# Effect of mutating the Atg8-interacting motifs of Ede1 on the eGFP-Atg8 interactome in rapamycin-treated Saccharomyces cerevisiae

Ede1 is an early endocytic scaffold that forms protein condensates and is proposed to work as a selective autophagy receptor by binding Atg8 through Atg8-interacting motifs. Here GFP-tagged Atg8 was pulled down from rapamycin-treated yeast carrying either wild-type Ede1 or a version with these motifs mutated. Proteins lower in the mutant are those whose association with Atg8 depends on Ede1 binding.

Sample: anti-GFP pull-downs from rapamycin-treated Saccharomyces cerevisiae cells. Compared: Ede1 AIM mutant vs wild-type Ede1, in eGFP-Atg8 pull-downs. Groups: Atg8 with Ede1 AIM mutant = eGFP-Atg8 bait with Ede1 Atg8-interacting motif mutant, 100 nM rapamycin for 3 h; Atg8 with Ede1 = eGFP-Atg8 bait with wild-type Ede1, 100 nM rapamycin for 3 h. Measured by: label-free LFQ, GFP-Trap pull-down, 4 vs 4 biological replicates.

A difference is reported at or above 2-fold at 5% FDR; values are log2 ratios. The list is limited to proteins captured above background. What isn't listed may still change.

Of 1489 proteins compared, 1 was higher and 59 lower in “Atg8 with Ede1 AIM mutant” than in “Atg8 with Ede1”.

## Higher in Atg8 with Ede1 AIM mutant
BUD21 (U3 small nucleolar RNA-associated protein 16) [Q08492]: +1.0, 4/4 agree.

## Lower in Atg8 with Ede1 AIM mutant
EDE1 (EH domain-containing and endocytosis protein 1) [P34216]: -10.5, 3/3 agree; YAP1801 (Clathrin coat assembly protein AP180A) [P38856]: -8.9, 3/3 agree; CHC1 (Clathrin heavy chain) [P22137]: -6.2, 4/4 agree; CLC1 (Clathrin light chain) [P17891]: -5.3, 4/4 agree; PRK1 (Actin-regulating kinase PRK1) [P40494]: -4.6, 4/4 agree; PDR12 (ATP-dependent permease PDR12) [Q02785]: -4.4, 4/4 agree; APM1 (AP-1 complex subunit mu-1-I) [Q00776]: -4.2, 4/4 agree; HXT3 (Low-affinity glucose transporter HXT3) [P32466]: -4.1, 4/4 agree; CRN1 (Coronin-like protein) [Q06440]: -4.0, 4/4 agree; GAS1 (1,3-beta-glucanosyltransferase GAS1) [P22146]: -3.5, 3/3 agree; BBC1 (Myosin tail region-interacting protein MTI1) [P47068]: -3.5, 4/4 agree; ENT1 (Epsin-1) [Q12518]: -3.4, 3/3 agree; GAS5 (1,3-beta-glucanosyltransferase GAS5) [Q08193]: -3.4, 3/3 agree; SYP1 (Suppressor of yeast profilin deletion) [P25623]: -3.2, 4/4 agree; ECM33 (Cell wall protein ECM33) [P38248]: -3.2, 4/4 agree; RSN1 (Uncharacterized protein RSN1) [Q03516]: -3.1, 4/4 agree; PDR5 (Pleiotropic ABC efflux transporter of multiple drugs) [P33302]: -3.0, 4/4 agree; SNQ2 (Protein SNQ2) [P32568]: -3.0, 4/4 agree.
MRH1 (Protein MRH1) [Q12117]: -2.9, 4/4 agree; NCE102 (Non-classical export protein 2) [Q12207]: -2.9, 4/4 agree; SLA2 (Protein SLA2) [P33338]: -2.9, 4/4 agree; AMD1 (AMP deaminase) [P15274]: -2.8, 3/3 agree; TOH1 (Probable circularly permuted 1,3-beta-glucanase YJL171C) [P46992]: -2.8, 4/4 agree; MYO3 (Myosin-3) [P36006]: -2.8, 4/4 agree; QDR2 (Quinidine resistance protein 2) [P40474]: -2.7, 3/3 agree; AKL1 (Serine/threonine-protein kinase AKL1) [P38080]: -2.7, 4/4 agree; YRO2 (Protein YRO2) [P38079]: -2.7, 4/4 agree; DIP5 (Dicarboxylic amino acid permease) [P53388]: -2.6, 3/3 agree; YCK1 (Casein kinase I homolog 1) [P23291]: -2.5, 4/4 agree; GGA2 (ADP-ribosylation factor-binding protein GGA2) [P38817]: -2.5, 3/3 agree; APS1 (AP-1 complex subunit sigma-1) [P35181]: -2.5, 4/4 agree; PLB1 (Lysophospholipase 1) [P39105]: -2.3, 3/3 agree; PHO84 (Inorganic phosphate transporter PHO84) [P25297]: -2.2, 3/3 agree; FKS1 (1,3-beta-glucan synthase component FKS1) [P38631]: -2.2, 4/4 agree; PMA1/PMA2 (Plasma membrane ATPase 1) [P05030]: -2.2, 4/4 agree; HXT1 (Low-affinity glucose transporter HXT1) [P32465]: -2.1, 2/2 agree.
ENA5/ENA2/ENA1 (Sodium/potassium exporting P-type ATPase 5) [Q12691]: -2.1, 4/4 agree; SUR7 (Protein SUR7) [P54003]: -2.0, 4/4 agree; SAC6 (Fimbrin) [P32599]: -1.8, 4/4 agree; YHR097C (Uncharacterized protein YHR097C) [P38809]: -1.8, 4/4 agree; TPO2 (Polyamine transporter 2) [P53283]: -1.8, 4/4 agree; ASK10 (Activator of SKN7 protein 10) [P48361]: -1.7, 4/4 agree; APL3 (AP-2 complex subunit alpha) [P38065]: -1.6, 4/4 agree; RHO5 (GTP-binding protein RHO5) [P53879]: -1.6, 4/4 agree; VPH1 (V-type proton ATPase subunit a, vacuolar isoform) [P32563]: -1.4, 4/4 agree; TCB3 (Tricalbin-3) [Q03640]: -1.4, 4/4 agree; GPC1 (Glycerophosphocholine acyltransferase 1) [P48236]: -1.4, 4/4 agree; YSP2 (Membrane-anchored lipid-binding protein YSP2) [Q06681]: -1.3, 4/4 agree; YCP4 (Flavoprotein-like protein YCP4) [P25349]: -1.3, 4/4 agree; OSH3 (Oxysterol-binding protein homolog 3) [P38713]: -1.1, 4/4 agree; ZRC1 (Vacuolar zinc transporter ZRC1) [P20107]: -1.1, 4/4 agree; WWM1 (WW domain-containing protein WWM1) [P43582]: -1.1, 4/4 agree; IST2 (Increased sodium tolerance protein 2) [P38250]: -1.0, 4/4 agree; MNN11 (Probable alpha-1,6-mannosyltransferase MNN11) [P46985]: -1.0, 4/4 agree.

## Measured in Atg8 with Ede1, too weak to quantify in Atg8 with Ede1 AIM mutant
ENT2 (Epsin-2) [Q05785]: 4/4 replicates; LEM3 (Phospholipid-transporting ATPase accessory subunit LEM3) [P42838]: 4/4 replicates; MEP2 (Ammonium transporter MEP2) [P41948]: 4/4 replicates; FLC2 (Flavin carrier protein 2) [P39719]: 4/4 replicates; APL2 (AP-1 complex subunit beta-1) [P36000]: 4/4 replicates.

Ede1 itself drops most, along with endocytic coat components such as AP180A, clathrin heavy and light chains, epsin-1, Sla2, Syp1, Myo3 and Prk1. Several plasma-membrane transporters and cell-wall enzymes (Pdr5, Snq2, Pdr12, Hxt3, Pma1, Gas1) also fall, consistent with loss of plasma-membrane-derived cargo from the Atg8 complex.